Title: OPG153, Envelop protein OPG153, Vaccinia virus

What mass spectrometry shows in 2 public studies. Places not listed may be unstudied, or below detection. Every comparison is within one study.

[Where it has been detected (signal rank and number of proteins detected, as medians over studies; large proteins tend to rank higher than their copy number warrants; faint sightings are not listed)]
- HFFF-TERT fibroblasts (Homo sapiens with Vaccinia virus)	no. 3700 of 8100 (1 study)

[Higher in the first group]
- vaccinia virus 4 h vs 18 h mock — human HFFF-TERT fibroblasts — 3.4× (n=3)
- vaccinia virus 6 h vs 18 h mock — human HFFF-TERT fibroblasts — 4.6× (n=3)
- vaccinia virus 8 h vs 18 h mock — human HFFF-TERT fibroblasts — 5.4× (n=3)
- vaccinia virus 12 h vs 18 h mock — human HFFF-TERT fibroblasts — 7.7× (n=3); this study has 3 more such comparisons
- vvDD-IL15 vaccinia virus infection vs mock — human PANC-1 pancreatic carcinoma cells — 5.9× (n=4)
- vvDD-IL2 vaccinia virus infection vs mock — human PANC-1 pancreatic carcinoma cells — 5.5× (n=4)